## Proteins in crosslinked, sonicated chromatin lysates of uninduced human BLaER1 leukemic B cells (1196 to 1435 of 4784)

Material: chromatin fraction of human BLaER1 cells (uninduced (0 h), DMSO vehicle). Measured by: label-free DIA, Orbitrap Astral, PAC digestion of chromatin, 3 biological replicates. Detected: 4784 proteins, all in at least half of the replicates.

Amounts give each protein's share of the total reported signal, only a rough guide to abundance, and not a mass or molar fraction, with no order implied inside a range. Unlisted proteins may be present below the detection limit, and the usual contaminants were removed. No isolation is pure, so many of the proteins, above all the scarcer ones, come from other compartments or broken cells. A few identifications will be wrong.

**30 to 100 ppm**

| gene name | protein id | protein |
| --- | --- | --- |
| AASDHPPT | Q9NRN7 | L-aminoadipate-semialdehyde dehydrogenase-phosphopantetheinyl transferase |
| ABI1 | Q8IZP0 | Abl interactor 1 |
| ACADM | P11310 | Medium-chain specific acyl-CoA dehydrogenase, mitochondrial |
| ACO1 | P21399 | Cytoplasmic aconitate hydratase |
| ACSL4 | O60488 | Long-chain-fatty-acid--CoA ligase 4 |
| ADD1 | P35611 | Alpha-adducin |
| ALDH5A1 | P51649 | Succinate-semialdehyde dehydrogenase, mitochondrial |
| ANXA11 | P50995 | Annexin A11 |
| ANXA7 | P20073 | Annexin A7 |
| AP3B1 | O00203 | AP-3 complex subunit beta-1 |
| APRT | P07741 | Adenine phosphoribosyltransferase |
| ARGLU1 | Q9NWB6 | Arginine and glutamate-rich protein 1 |
| ARPC1A | Q92747 | Actin-related protein 2/3 complex subunit 1A |
| ASCC3 | Q8N3C0 | Activating signal cointegrator 1 complex subunit 3 |
| ATP2A2 | P16615 | Sarcoplasmic/endoplasmic reticulum calcium ATPase 2 |
| ATP5MJ | P56378 | ATP synthase F(0) complex subunit j, mitochondrial |
| ATP5MK | Q96IX5 | ATP synthase F(0) complex subunit k, mitochondrial |
| ATP6V1E1 | P36543 | V-type proton ATPase subunit E 1 |
| BACC1 | Q8IXM2 | BPTF-associated chromatin complex component 1 |
| BCCIP | Q9P287 | BRCA2 and CDKN1A-interacting protein |
| BIN1 | O00499 | Myc box-dependent-interacting protein 1 |
| BRIX1 | Q8TDN6 | Ribosome biogenesis protein BRX1 homolog |
| BYSL | Q13895 | Bystin |
| CAPG | P40121 | Macrophage-capping protein |
| CARM1 | Q86X55 | Histone-arginine methyltransferase CARM1 |
| CCAR1 | Q8IX12 | Cell division cycle and apoptosis regulator protein 1 |
| CCDC86 | Q9H6F5 | Coiled-coil domain-containing protein 86 |
| CGGBP1 | Q9UFW8 | CGG triplet repeat-binding protein 1 |
| CHAMP1 | Q96JM3 | Chromosome alignment-maintaining phosphoprotein 1 |
| CHCHD2 | Q9Y6H1 | Coiled-coil-helix-coiled-coil-helix domain-containing protein 2 |
| CLASP1 | Q7Z460 | CLIP-associating protein 1 |
| CLINT1 | Q14677 | Clathrin interactor 1 |
| CLIP1 | P30622 | CAP-Gly domain-containing linker protein 1 |
| COPS2 | P61201 | COP9 signalosome complex subunit 2 |
| COPS4 | Q9BT78 | COP9 signalosome complex subunit 4 |
| COX6B1 | P14854 | Cytochrome c oxidase subunit 6B1 |
| CPSF3 | Q9UKF6 | Cleavage and polyadenylation specificity factor subunit 3 |
| CREB1 | P16220 | Cyclic AMP-responsive element-binding protein 1 |
| CTNNBL1 | Q8WYA6 | Beta-catenin-like protein 1 |
| CYRIB | Q9NUQ9 | CYFIP-related Rac1 interactor B |
| DCP1A | Q9NPI6 | mRNA-decapping enzyme 1A |
| DDI2 | Q5TDH0 | Protein DDI1 homolog 2 |
| DDX20 | Q9UHI6 | Probable ATP-dependent RNA helicase DDX20 |
| DDX42 | Q86XP3 | ATP-dependent RNA helicase DDX42 |
| DERA | Q9Y315 | Deoxyribose-phosphate aldolase |
| DHFR | P00374 | Dihydrofolate reductase |
| DHX30 | Q7L2E3 | ATP-dependent RNA helicase DHX30 |
| DIP2B | Q9P265 | Disco-interacting protein 2 homolog B |
| DKC1 | O60832 | H/ACA ribonucleoprotein complex subunit DKC1 |
| DLD | P09622 | Dihydrolipoyl dehydrogenase, mitochondrial |
| DNAAF5 | Q86Y56 | Dynein axonemal assembly factor 5 |
| DOHH | Q9BU89 | Deoxyhypusine hydroxylase |
| DR1 | Q01658 | Protein Dr1 |
| DRG2 | P55039 | Developmentally-regulated GTP-binding protein 2 |
| ECHDC1 | Q9NTX5 | Ethylmalonyl-CoA decarboxylase |
| EIF2B1 | Q14232 | Translation initiation factor eIF2B subunit alpha |
| EIF2B5 | Q13144 | Translation initiation factor eIF2B subunit epsilon |
| ELAC2 | Q9BQ52 | Zinc phosphodiesterase ELAC protein 2 |
| EPS15L1 | Q9UBC2 | Epidermal growth factor receptor substrate 15-like 1 |
| ERP44 | Q9BS26 | Endoplasmic reticulum resident protein 44 |
| ESR1 | P03372 | Estrogen receptor |
| ESYT1 | Q9BSJ8 | Extended synaptotagmin-1 |
| EXOSC9 | Q06265 | Exosome complex component RRP45 |
| FAIM | Q9NVQ4 | Fas apoptotic inhibitory molecule 1 |
| FHL1 | Q13642 | Four and a half LIM domains protein 1 |
| FKBP5 | Q13451 | Peptidyl-prolyl cis-trans isomerase FKBP5 |
| FRG1 | Q14331 | Protein FRG1 |
| GAR1 | Q9NY12 | H/ACA ribonucleoprotein complex subunit 1 |
| GBE1 | Q04446 | 1,4-alpha-glucan-branching enzyme |
| GFM1 | Q96RP9 | Elongation factor G, mitochondrial |
| GGH | Q92820 | Gamma-glutamyl hydrolase |
| GINS4 | Q9BRT9 | DNA replication complex GINS protein SLD5 |
| GLOD4 | Q9HC38 | Glyoxalase domain-containing protein 4 |
| GLRX | P35754 | Glutaredoxin-1 |
| GSTM1 | P09488 | Glutathione S-transferase Mu 1 |
| GTF3C1 | Q12789 | General transcription factor 3C polypeptide 1 |
| HDLBP | Q00341 | Vigilin |
| HEATR1 | Q9H583 | HEAT repeat-containing protein 1 |
| HEXIM1 | O94992 | Protein HEXIM1 |
| HOOK3 | Q86VS8 | Protein Hook homolog 3 |
| HSPA14 | Q0VDF9 | Heat shock 70 kDa protein 14 |
| HUWE1 | Q7Z6Z7 | E3 ubiquitin-protein ligase HUWE1 |
| IDI1 | Q13907 | Isopentenyl-diphosphate Delta-isomerase 1 |
| KIF11 | P52732 | Kinesin-like protein KIF11 |
| KIF2A | O00139 | Kinesin-like protein KIF2A |
| KIF4A | O95239 | Chromosome-associated kinesin KIF4A |
| KIF5B | P33176 | Kinesin-1 heavy chain |
| LASP1 | Q14847 | LIM and SH3 domain protein 1 |
| LSM12 | Q3MHD2 | Protein LSM12 |
| LSM14B | Q9BX40 | Protein LSM14 homolog B |
| LSM2 | Q9Y333 | U6 snRNA-associated Sm-like protein LSm2 |
| LSM4 | Q9Y4Z0 | U6 snRNA-associated Sm-like protein LSm4 |
| LYPLA2 | O95372 | Acyl-protein thioesterase 2 |
| MACF1 | Q9UPN3 | Microtubule-actin cross-linking factor 1, isoforms 1/2/3/4/5 |
| MAD2L1 | Q13257 | Mitotic spindle assembly checkpoint protein MAD2A |
| MAP1S | Q66K74 | Microtubule-associated protein 1S |
| MAPK1 | P28482 | Mitogen-activated protein kinase 1 |
| MAPK14 | Q16539 | Mitogen-activated protein kinase 14 |
| MAPKAPK2 | P49137 | MAP kinase-activated protein kinase 2 |
| MCMBP | Q9BTE3 | Mini-chromosome maintenance complex-binding protein |
| MCTS1 | Q9ULC4 | Malignant T-cell-amplified sequence 1 |
| MEF2C | Q06413 | Myocyte-specific enhancer factor 2C |
| METAP2 | P50579 | Methionine aminopeptidase 2 |
| MMUT | P22033 | Methylmalonyl-CoA mutase, mitochondrial |
| MRPL11 | Q9Y3B7 | Large ribosomal subunit protein uL11m |
| MRPL15 | Q9P015 | Large ribosomal subunit protein uL15m |
| MRPL17 | Q9NRX2 | Large ribosomal subunit protein bL17m |
| MRPL18 | Q9H0U6 | Large ribosomal subunit protein uL18m |
| MRPL19 | P49406 | Large ribosomal subunit protein bL19m |
| MRPL39 | Q9NYK5 | Large ribosomal subunit protein mL39 |
| MRPS2 | Q9Y399 | Small ribosomal subunit protein uS2m |
| MRPS22 | P82650 | Small ribosomal subunit protein mS22 |
| MRPS26 | Q9BYN8 | Small ribosomal subunit protein mS26 |
| MRPS34 | P82930 | Small ribosomal subunit protein mS34 |
| MTCH2 | Q9Y6C9 | Mitochondrial carrier homolog 2 |
| MTCL1 | Q9Y4B5 | Microtubule cross-linking factor 1 |
| MYADM | Q96S97 | Myeloid-associated differentiation marker |
| MYO1B | O43795 | Unconventional myosin-Ib |
| NAMPT | P43490 | Nicotinamide phosphoribosyltransferase |
| NAT10 | Q9H0A0 | RNA cytidine acetyltransferase |
| NCAPG | Q9BPX3 | Condensin complex subunit 3 |
| NCAPH | Q15003 | Condensin complex subunit 2 |
| NDUFA8 | P51970 | NADH dehydrogenase [ubiquinone] 1 alpha subcomplex subunit 8 |
| NDUFB4 | O95168 | NADH dehydrogenase [ubiquinone] 1 beta subcomplex subunit 4 |
| NDUFS2 | O75306 | NADH dehydrogenase [ubiquinone] iron-sulfur protein 2, mitochondrial |
| NDUFS4 | O43181 | NADH dehydrogenase [ubiquinone] iron-sulfur protein 4, mitochondrial |
| NDUFS5 | O43920 | NADH dehydrogenase [ubiquinone] iron-sulfur protein 5 |
| NDUFS8 | O00217 | NADH dehydrogenase [ubiquinone] iron-sulfur protein 8, mitochondrial |
| NDUFV1 | P49821 | NADH dehydrogenase [ubiquinone] flavoprotein 1, mitochondrial |
| NEMF | O60524 | Ribosome quality control complex subunit NEMF |
| NIPSNAP1 | Q9BPW8 | Protein NipSnap homolog 1 |
| NOC4L | Q9BVI4 | Nucleolar complex protein 4 homolog |
| NRDC | O43847 | Nardilysin |
| NT5C2 | P49902 | Cytosolic purine 5'-nucleotidase |
| NUDCD1 | Q96RS6 | NudC domain-containing protein 1 |
| NUFIP2 | Q7Z417 | FMR1-interacting protein NUFIP2 |
| NUP107 | P57740 | Nuclear pore complex protein Nup107 |
| NUP133 | Q8WUM0 | Nuclear pore complex protein Nup133 |
| NUP153 | P49790 | Nuclear pore complex protein Nup153 |
| NUP205 | Q92621 | Nuclear pore complex protein Nup205 |
| NUP43 | Q8NFH3 | Nucleoporin Nup43 |
| NXF1 | Q9UBU9 | Nuclear RNA export factor 1 |
| NXN | Q6DKJ4 | Nucleoredoxin |
| OPA1 | O60313 | Dynamin-like GTPase OPA1, mitochondrial |
| OXCT1 | P55809 | Succinyl-CoA:3-ketoacid coenzyme A transferase 1, mitochondrial |
| OXSR1 | O95747 | Serine/threonine-protein kinase OSR1 |
| PAFAH1B1 | P43034 | Platelet-activating factor acetylhydrolase IB subunit beta |
| PAFAH1B2 | P68402 | Platelet-activating factor acetylhydrolase IB subunit alpha2 |
| PASK | Q96RG2 | PAS domain-containing serine/threonine-protein kinase |
| PBDC1 | Q9BVG4 | Protein PBDC1 |
| PCLAF | Q15004 | PCNA-associated factor |
| PGLS | O95336 | 6-phosphogluconolactonase |
| PGRMC1 | O00264 | Membrane-associated progesterone receptor component 1 |
| PNPT1 | Q8TCS8 | Polyribonucleotide nucleotidyltransferase 1, mitochondrial |
| POLR2G | P62487 | DNA-directed RNA polymerase II subunit RPB7 |
| POLR2H | P52434 | DNA-directed RNA polymerases I, II, and III subunit RPABC3 |
| POLR2J/POLR2J2/POLR2J3 | P52435 | DNA-directed RNA polymerase II subunit RPB11-a |
| POMP | Q9Y244 | Proteasome maturation protein |
| PPID | Q08752 | Peptidyl-prolyl cis-trans isomerase D |
| PPP1CC | P36873 | Serine/threonine-protein phosphatase PP1-gamma catalytic subunit |
| PPP2R1B | P30154 | Serine/threonine-protein phosphatase 2A 65 kDa regulatory subunit A beta isoform |
| PPP2R5C | Q13362 | Serine/threonine-protein phosphatase 2A 56 kDa regulatory subunit gamma isoform |
| PPP3R1 | P63098 | Calcineurin subunit B type 1 |
| PRKCSH | P14314 | Glucosidase 2 subunit beta |
| PRP4K | Q13523 | Serine/threonine-protein kinase PRP4 homolog |
| PRPF38B | Q5VTL8 | Pre-mRNA-splicing factor 38B |
| PRPF4 | O43172 | U4/U6 small nuclear ribonucleoprotein Prp4 |
| PRRC2C | Q9Y520 | Protein PRRC2C |
| PSMD10 | O75832 | 26S proteasome non-ATPase regulatory subunit 10 |
| PSMD9 | O00233 | 26S proteasome non-ATPase regulatory subunit 9 |
| PSMG1 | O95456 | Proteasome assembly chaperone 1 |
| PSMG2 | Q969U7 | Proteasome assembly chaperone 2 |
| PTK2 | Q05397 | Focal adhesion kinase 1 |
| PTPA | Q15257 | Serine/threonine-protein phosphatase 2A activator |
| PTPN1 | P18031 | Tyrosine-protein phosphatase non-receptor type 1 |
| PYGB | P11216 | Glycogen phosphorylase, brain form |
| RAB2A | P61019 | Ras-related protein Rab-2A |
| RANBP3 | Q9H6Z4 | Ran-binding protein 3 |
| RAP1GDS1 | P52306 | Rap1 GTPase-GDP dissociation stimulator 1 |
| RB1 | P06400 | Retinoblastoma-associated protein |
| RBM12 | Q9NTZ6 | RNA-binding protein 12 |
| RBM8A | Q9Y5S9 | RNA-binding protein 8A |
| RELA | Q04206 | Transcription factor p65 |
| RMI2 | Q96E14 | RecQ-mediated genome instability protein 2 |
| RNMT | O43148 | mRNA cap guanine-N(7) methyltransferase |
| RPIA | P49247 | Ribose-5-phosphate isomerase |
| RPRD2 | Q5VT52 | Regulation of nuclear pre-mRNA domain-containing protein 2 |
| RRBP1 | Q9P2E9 | Ribosome-binding protein 1 |
| RRP9 | O43818 | U3 small nucleolar RNA-interacting protein 2 |
| SAE1 | Q9UBE0 | SUMO-activating enzyme subunit 1 |
| SCAF11 | Q99590 | Protein SCAF11 |
| SDHB | P21912 | Succinate dehydrogenase [ubiquinone] iron-sulfur subunit, mitochondrial |
| SGTA | O43765 | Small glutamine-rich tetratricopeptide repeat-containing protein alpha |
| SH3BGRL3 | Q9H299 | SH3 domain-binding glutamic acid-rich-like protein 3 |
| SKP1 | P63208 | S-phase kinase-associated protein 1 |
| SLBP | Q14493 | Histone RNA hairpin-binding protein |
| SLC25A4 | P12235 | ADP/ATP translocase 1 |
| SLC3A2 | P08195 | Amino acid transporter heavy chain SLC3A2 |
| SMC3 | Q9UQE7 | Structural maintenance of chromosomes protein 3 |
| SMS | P52788 | Spermine synthase |
| SNAP23 | O00161 | Synaptosomal-associated protein 23 |
| SNRPC | P09234 | U1 small nuclear ribonucleoprotein C |
| SNX6 | Q9UNH7 | Sorting nexin-6 |
| SRP68 | Q9UHB9 | Signal recognition particle subunit SRP68 |
| SRPRB | Q9Y5M8 | Signal recognition particle receptor subunit beta |
| STAG2 | Q8N3U4 | Cohesin subunit SA-2 |
| STAM | Q92783 | Signal transducing adapter molecule 1 |
| STK26 | Q9P289 | Serine/threonine-protein kinase 26 |
| SUCLA2 | Q9P2R7 | Succinate--CoA ligase [ADP-forming] subunit beta, mitochondrial |
| SUCLG1 | P53597 | Succinate--CoA ligase [ADP/GDP-forming] subunit alpha, mitochondrial |
| SUPT4H1 | P63272 | Transcription elongation factor SPT4 |
| SYMPK | Q92797 | Symplekin |
| TCF3 | P15923 | Transcription factor E2-alpha |
| TIMM44 | O43615 | Mitochondrial import inner membrane translocase subunit TIM44 |
| TMA16 | Q96EY4 | Translation machinery-associated protein 16 |
| TMED9 | Q9BVK6 | Transmembrane emp24 domain-containing protein 9 |
| TRAM1 | Q15629 | Translocating chain-associated membrane protein 1 |
| TRIP12 | Q14669 | E3 ubiquitin-protein ligase TRIP12 |
| TUBG1 | P23258 | Tubulin gamma-1 chain |
| TXLNA | P40222 | Alpha-taxilin |
| TXNDC9 | O14530 | Thioredoxin domain-containing protein 9 |
| UBL4A | P11441 | Ubiquitin-like protein 4A |
| UBQLN4 | Q9NRR5 | Ubiquilin-4 |
| UCK2 | Q9BZX2 | Uridine-cytidine kinase 2 |
| UNC45A | Q9H3U1 | Protein unc-45 homolog A |
| UQCRFS1 | P47985 | Cytochrome b-c1 complex subunit Rieske, mitochondrial |
| USO1 | O60763 | General vesicular transport factor p115 |
| USP47 | Q96K76 | Ubiquitin carboxyl-terminal hydrolase 47 |
| USP48 | Q86UV5 | Ubiquitin carboxyl-terminal hydrolase 48 |
| USP9X | Q93008 | Ubiquitin carboxyl-terminal hydrolase 9X |
| VAPB | O95292 | Vesicle-associated membrane protein-associated protein B/C |
| VPS26A | O75436 | Vacuolar protein sorting-associated protein 26A |
| VPS29 | Q9UBQ0 | Vacuolar protein sorting-associated protein 29 |
| VPS4A | Q9UN37 | Vacuolar protein sorting-associated protein 4A |
| WASF2 | Q9Y6W5 | Actin-binding protein WASF2 |
| WBP11 | Q9Y2W2 | WW domain-binding protein 11 |
| XRN2 | Q9H0D6 | 5'-3' exoribonuclease 2 |
| YTHDF3 | Q7Z739 | YTH domain-containing family protein 3 |
| ZAP70 | P43403 | Tyrosine-protein kinase ZAP-70 |
| ZC3HAV1 | Q7Z2W4 | Zinc finger CCCH-type antiviral protein 1 |